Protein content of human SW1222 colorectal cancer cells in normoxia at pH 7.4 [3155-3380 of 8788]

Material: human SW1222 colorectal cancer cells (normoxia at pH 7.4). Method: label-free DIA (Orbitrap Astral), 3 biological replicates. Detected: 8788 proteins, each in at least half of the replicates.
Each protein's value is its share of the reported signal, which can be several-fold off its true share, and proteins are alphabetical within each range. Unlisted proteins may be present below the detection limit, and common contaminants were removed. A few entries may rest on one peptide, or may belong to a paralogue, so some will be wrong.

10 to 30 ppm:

| Symbol | Name |
| --- | --- |
| A2ML1 | Alpha-2-macroglobulin-like protein 1 |
| AAMP | Angio-associated migratory cell protein |
| AATF | Protein AATF |
| ABHD11 | sn-1-specific diacylglycerol lipase ABHD11 |
| ADAM9 | Disintegrin and metalloproteinase domain-containing protein 9 |
| ADH1C | Alcohol dehydrogenase 1C |
| ADPRS | ADP-ribosylhydrolase ARH3 |
| AFG2B | ATPase family gene 2 protein homolog B |
| AGPAT2 | 1-acyl-sn-glycerol-3-phosphate acyltransferase beta |
| ALG3 | Dol-P-Man:Man(5)GlcNAc(2)-PP-Dol alpha-1,3-mannosyltransferase |
| ANKRD22 | Ankyrin repeat domain-containing protein 22 |
| ANKS1A | Ankyrin repeat and SAM domain-containing protein 1A |
| AP1M1 | AP-1 complex subunit mu-1 |
| AP2A2 | AP-2 complex subunit alpha-2 |
| ARMT1 | Damage-control phosphatase ARMT1 |
| ASMTL | Probable bifunctional dTTP/UTP pyrophosphatase/methyltransferase protein |
| ATF1 | Cyclic AMP-dependent transcription factor ATF-1 |
| ATP2B4 | Plasma membrane calcium-transporting ATPase 4 |
| ATP2C1 | Calcium-transporting ATPase type 2C member 1 |
| ATP6V1H | V-type proton ATPase subunit H |
| ATP7A | Copper-transporting ATPase 1 |
| AVL9 | Late secretory pathway protein AVL9 homolog |
| BIRC6 | Dual E2 ubiquitin-conjugating enzyme/E3 ubiquitin-protein ligase BIRC6 |
| BMP2K | BMP-2-inducible protein kinase |
| BRD2 | Bromodomain-containing protein 2 |
| BRIX1 | Ribosome biogenesis protein BRX1 homolog |
| BUB1B | Mitotic checkpoint serine/threonine-protein kinase BUB1 beta |
| C15orf40 | UPF0235 protein C15orf40 |
| C5orf22 | UPF0489 protein C5orf22 |
| CA12 | Carbonic anhydrase 12 |
| CASP8 | Caspase-8 |
| CCDC25 | Coiled-coil domain-containing protein 25 |
| CD46 | Membrane cofactor protein |
| CDK4 | Cyclin-dependent kinase 4 |
| CDYL | Chromodomain Y-like protein |
| CEP350 | Centrosome-associated protein 350 |
| CES1 | Liver carboxylesterase 1 |
| CHD1L | Chromodomain-helicase-DNA-binding protein 1-like |
| CHEK2 | Serine/threonine-protein kinase Chk2 |
| CHMP4C | Charged multivesicular body protein 4c |
| CHMP7 | Charged multivesicular body protein 7 |
| CLSTN1 | Calsyntenin-1 |
| CNOT9 | CCR4-NOT transcription complex subunit 9 |
| CNTRL | Centriolin |
| COPS6 | COP9 signalosome complex subunit 6 |
| CSNK1D | Casein kinase I isoform delta |
| CSNK2A2 | Casein kinase II subunit alpha' |
| CST3 | Cystatin-C |
| CTR9 | RNA polymerase-associated protein CTR9 homolog |
| CUL5 | Cullin-5 |
| DAD1 | Dolichyl-diphosphooligosaccharide--protein glycosyltransferase subunit DAD1 |
| DAGLB | Diacylglycerol lipase-beta |
| DGLUCY | D-glutamate cyclase, mitochondrial |
| DHPS | Deoxyhypusine synthase |
| DHX37 | Probable ATP-dependent RNA helicase DHX37 |
| DIMT1 | Dimethyladenosine transferase |
| DNAAF10 | Dynein axonemal assembly factor 10 |
| DOCK7 | Dedicator of cytokinesis protein 7 |
| DRAP1 | Dr1-associated corepressor |
| DTX2 | Probable E3 ubiquitin-protein ligase DTX2 |
| DYNLL2 | Dynein light chain 2, cytoplasmic |
| EP300 | Histone acetyltransferase p300 |
| EPS8L2 | Epidermal growth factor receptor kinase substrate 8-like protein 2 |
| ETFDH | Electron transfer flavoprotein-ubiquinone oxidoreductase, mitochondrial |
| EXOC2 | Exocyst complex component 2 |
| EXOSC1 | Exosome complex component CSL4 |
| EXOSC2 | Exosome complex component RRP4 |
| EZH2 | Histone-lysine N-methyltransferase EZH2 |
| FAM32A | Protein FAM32A |
| FAM76A | Protein FAM76A |
| FASTKD1 | FAST kinase domain-containing protein 1, mitochondrial |
| FIBP | Acidic fibroblast growth factor intracellular-binding protein |
| FMC1 | Protein FMC1 homolog |
| FRYL | Protein furry homolog-like |
| GABPA | GA-binding protein alpha chain |
| GATD1 | Glutamine amidotransferase-like class 1 domain-containing protein 1 |
| GEMIN6 | Gem-associated protein 6 |
| GINS4 | DNA replication complex GINS protein SLD5 |
| GIT1 | ARF GTPase-activating protein GIT1 |
| GOLGA1 | Golgin subfamily A member 1 |
| GPX2 | Glutathione peroxidase 2 |
| GTF2IRD1 | General transcription factor II-I repeat domain-containing protein 1 |
| GTF3C4 | General transcription factor 3C polypeptide 4 |
| HEATR3 | HEAT repeat-containing protein 3 |
| HECTD4 | Probable E3 ubiquitin-protein ligase HECTD4 |
| HERC4 | Probable E3 ubiquitin-protein ligase HERC4 |
| HIF1AN | Hypoxia-inducible factor 1-alpha inhibitor |
| IFT27 | Intraflagellar transport protein 27 homolog |
| INPPL1 | Phosphatidylinositol 3,4,5-trisphosphate 5-phosphatase 2 |
| IRF2BP1 | Interferon regulatory factor 2-binding protein 1 |
| ITPRIP | Inositol 1,4,5-trisphosphate receptor-interacting protein |
| KCTD14 | BTB/POZ domain-containing protein KCTD14 |
| KIAA2013 | Uncharacterized protein KIAA2013 |
| LIPA | Lysosomal acid lipase/cholesteryl ester hydrolase |
| LNPK | Endoplasmic reticulum junction formation protein lunapark |
| LRRC41 | Leucine-rich repeat-containing protein 41 |
| LRRC7 | Leucine-rich repeat-containing protein 7 |
| LUM | Lumican |
| LYPLA2 | Acyl-protein thioesterase 2 |
| MAP1LC3B2/MAP1LC3B | Microtubule-associated protein 1 light chain 3 beta 2 |
| MAPK14 | Mitogen-activated protein kinase 14 |
| MARCKS | Myristoylated alanine-rich C-kinase substrate |
| MBOAT7 | Membrane-bound acylglycerophosphatidylinositol O-acyltransferase MBOAT7 |
| MED20 | Mediator of RNA polymerase II transcription subunit 20 |
| METTL26 | Methyltransferase-like 26 |
| MFAP1 | Microfibrillar-associated protein 1 |
| MKRN2 | E3 ubiquitin-protein ligase makorin-2 |
| MLH1 | DNA mismatch repair protein Mlh1 |
| MNAT1 | CDK-activating kinase assembly factor MAT1 |
| MOV10 | Helicase MOV-10 |
| MRPL17 | Large ribosomal subunit protein bL17m |
| MRPS15 | Small ribosomal subunit protein uS15m |
| MRPS34 | Small ribosomal subunit protein mS34 |
| MSTO1 | Protein misato homolog 1 |
| MTMR1 | Phosphatidylinositol-3-phosphate phosphatase MTMR1 |
| MYD88 | Myeloid differentiation primary response protein MyD88 |
| MYO1D | Unconventional myosin-Id |
| NABP2 | SOSS complex subunit B1 |
| NCAPD3 | Condensin-2 complex subunit D3 |
| NCAPG | Condensin complex subunit 3 |
| NCOR2 | Nuclear receptor corepressor 2 |
| NFATC2IP | NFATC2-interacting protein |
| NFXL1 | NF-X1-type zinc finger protein NFXL1 |
| NMNAT3 | Nicotinamide/nicotinic acid mononucleotide adenylyltransferase 3 |
| NOP10 | H/ACA ribonucleoprotein complex subunit 3 |
| NPNT | Nephronectin |
| NT5C | 5'(3')-deoxyribonucleotidase, cytosolic type |
| NTPCR | Cancer-related nucleoside-triphosphatase |
| NUDT4 | Diphosphoinositol polyphosphate phosphohydrolase 2 |
| NUFIP1 | FMR1-interacting protein NUFIP1 |
| OCLN | Occludin |
| OGFR | Opioid growth factor receptor |
| OSBP | Oxysterol-binding protein 1 |
| OSBPL9 | Oxysterol-binding protein-related protein 9 |
| PAK1IP1 | p21-activated protein kinase-interacting protein 1 |
| PAK4 | Serine/threonine-protein kinase PAK 4 |
| PAK6 | Serine/threonine-protein kinase PAK 6 |
| PDHX | Pyruvate dehydrogenase protein X component, mitochondrial |
| PEX11B | Peroxisomal membrane protein 11B |
| PKMYT1 | Membrane-associated tyrosine- and threonine-specific cdc2-inhibitory kinase |
| PLD3 | 5'-3' exonuclease PLD3 |
| PLIN2 | Perilipin-2 |
| PLK1 | Serine/threonine-protein kinase PLK1 |
| PLOD1 | Procollagen-lysine,2-oxoglutarate 5-dioxygenase 1 |
| POLA1 | DNA polymerase alpha catalytic subunit |
| POLA2 | DNA polymerase alpha subunit B |
| POLR2G | DNA-directed RNA polymerase II subunit RPB7 |
| PPAN | Suppressor of SWI4 1 homolog |
| PPID | Peptidyl-prolyl cis-trans isomerase D |
| PPOX | Protoporphyrinogen oxidase |
| PPP1R11 | E3 ubiquitin-protein ligase PPP1R11 |
| PPP1R9B | Neurabin-2 |
| PTER | N-acetyltaurine hydrolase |
| PTPN2 | Tyrosine-protein phosphatase non-receptor type 2 |
| PTTG1IP | Pituitary tumor-transforming gene 1 protein-interacting protein |
| PWP1 | Periodic tryptophan protein 1 homolog |
| QTRT2 | Queuine tRNA-ribosyltransferase accessory subunit 2 |
| RABGGTA | Geranylgeranyl transferase type-2 subunit alpha |
| RABGGTB | Geranylgeranyl transferase type-2 subunit beta |
| RAD18 | E3 ubiquitin-protein ligase RAD18 |
| RAPH1 | Ras-associated and pleckstrin homology domains-containing protein 1 |
| RBM42 | RNA-binding protein 42 |
| RBMX2 | RNA-binding motif protein, X-linked 2 |
| RCC1L | RCC1-like G exchanging factor-like protein |
| REXO4 | RNA exonuclease 4 |
| RHEB | GTP-binding protein Rheb |
| RIMOC1 | RAB7A-interacting MON1-CCZ1 complex subunit 1 |
| RMI2 | RecQ-mediated genome instability protein 2 |
| RNF128 | E3 ubiquitin-protein ligase RNF128 |
| RRP36 | Ribosomal RNA processing protein 36 homolog |
| RSBN1L | Lysine-specific demethylase RSBN1L |
| RTF2 | Replication termination factor 2 |
| RWDD1 | RWD domain-containing protein 1 |
| SCLY | Selenocysteine lyase |
| SELENOS | Selenoprotein S |
| SGPL1 | Sphingosine-1-phosphate lyase 1 |
| SIN3B | Paired amphipathic helix protein Sin3b |
| SKIC3 | Superkiller complex protein 3 |
| SLC7A6 | Y+L amino acid transporter 2 |
| SMAD3 | Mothers against decapentaplegic homolog 3 |
| SMPD4 | Sphingomyelin phosphodiesterase 4 |
| SRPK2 | SRSF protein kinase 2 |
| STAG2 | Cohesin subunit SA-2 |
| STAMBPL1 | AMSH-like protease |
| STEEP1 | STING ER exit protein |
| STK38L | Serine/threonine-protein kinase 38-like |
| SZRD1 | SUZ RNA-binding domain-containing |
| TBC1D23 | TBC1 domain family member 23 |
| TBCE | Tubulin-specific chaperone E |
| TBX3 | T-box transcription factor TBX3 |
| TEAD4 | Transcriptional enhancer factor TEF-3 |
| TFAP4 | Transcription factor AP-4 |
| THAP11 | THAP domain-containing protein 11 |
| THBS4 | Thrombospondin-4 |
| THOC2 | THO complex subunit 2 |
| TMEM70 | Transmembrane protein 70, mitochondrial |
| TNKS | Poly [ADP-ribose] polymerase tankyrase-1 |
| TONSL | Tonsoku-like protein |
| TP53RK | EKC/KEOPS complex subunit TP53RK |
| TRIM15 | E3 ubiquitin-protein ligase TRIM15 |
| TRIM21 | E3 ubiquitin-protein ligase TRIM21 |
| TRIM33 | E3 ubiquitin-protein ligase TRIM33 |
| TRIP10 | Cdc42-interacting protein 4 |
| TRIP4 | Activating signal cointegrator 1 |
| TRIT1 | tRNA dimethylallyltransferase |
| TRMT1L | tRNA (guanine(27)-N(2))-dimethyltransferase |
| TRMT5 | tRNA (guanine(37)-N(1))-methyltransferase |
| TSR2 | Pre-rRNA-processing protein TSR2 homolog |
| TTC38 | Tetratricopeptide repeat protein 38 |
| TUBGCP2 | Gamma-tubulin complex component 2 |
| UAP1 | UDP-N-acetylhexosamine pyrophosphorylase |
| UBAC2 | Ubiquitin-associated domain-containing protein 2 |
| UBE3A | Ubiquitin-protein ligase E3A |
| UBE4A | Ubiquitin conjugation factor E4 A |
| UBR5 | E3 ubiquitin-protein ligase UBR5 |
| UFL1 | E3 UFM1-protein ligase 1 |
| ULBP2 | UL16-binding protein 2 |
| USP9X | Ubiquitin carboxyl-terminal hydrolase 9X |
| VPS13C | Intermembrane lipid transfer protein VPS13C |
| VPS13D | Intermembrane lipid transfer protein VPS13D |
| ZBTB21 | Zinc finger and BTB domain-containing protein 21 |
| ZDHHC20 | Palmitoyltransferase ZDHHC20 |
| ZFP36L2 | mRNA decay activator protein ZFP36L2 |
| ZGPAT | Zinc finger CCCH-type with G patch domain-containing protein |
| ZNF787 | Zinc finger protein 787 |
| ZWILCH | Protein zwilch homolog |